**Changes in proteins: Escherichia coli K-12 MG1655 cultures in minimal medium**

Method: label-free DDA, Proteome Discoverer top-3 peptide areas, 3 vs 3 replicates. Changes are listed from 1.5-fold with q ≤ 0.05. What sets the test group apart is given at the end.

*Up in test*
gene,factor,same direction in
rpiB,8x,3/3
acnB,3x,3/3
cysN,3x,3/3
katE,2.6x,3/3
mdh,2.6x,3/3
sthA,2.5x,3/3
feoB,2.4x,3/3
ygiB,2.1x,3/3
gltA,2.1x,3/3
deaD,2x,3/3
tyrA,2x,3/3
dhaK,2x,3/3
asnA,2x,3/3
metE,2x,3/3
can,1.9x,3/3
yheO,1.9x,3/3
sodA,1.9x,3/3
kgtP,1.9x,3/3
acnA,1.9x,3/3
trpA,1.8x,3/3
pepQ,1.8x,3/3
icd,1.8x,3/3
cspE,1.7x,3/3
gatY,1.7x,3/3
trpB,1.7x,3/3
pckA,1.7x,3/3
cysI,1.7x,3/3
ppa,1.6x,3/3
aceA,1.6x,3/3
flu,1.6x,3/3
trpE,1.6x,3/3
aspC,1.6x,3/3
maeB,1.6x,3/3
sdhA,1.6x,3/3
pyrB,1.5x,3/3
sucD,1.5x,3/3
ydfZ,1.5x,3/3

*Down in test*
gene,factor,same direction in
mgtA,2.6x,3/3
purR,2.2x,3/3
gss,2x,3/3
pntA,1.9x,3/3
btsT,1.7x,3/3
adiC,1.5x,3/3
dksA,1.5x,3/3

The two groups: 0.45 mM glyphosate from start (chronic) vs vehicle control. Glyphosate inhibits EPSP synthase in the shikimate pathway, which E. coli needs to make aromatic amino acids. Here E. coli K-12 MG1655 was grown in glucose minimal medium with 0.45 mM glyphosate present from inoculation and harvested after 9 hours. Whole-cell proteins were compared with vehicle-treated cultures grown in parallel.

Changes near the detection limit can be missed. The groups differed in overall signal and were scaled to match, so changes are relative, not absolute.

Citric acid cycle enzymes (citrate synthase, both aconitases, isocitrate dehydrogenase, malate dehydrogenase) and the glyoxylate-shunt enzyme isocitrate lyase are raised. So are sulfate-assimilation enzymes CysN and CysI and the aromatic-pathway enzymes TyrA, TrpA and TrpB. Ribose-5-phosphate isomerase B shows the largest increase.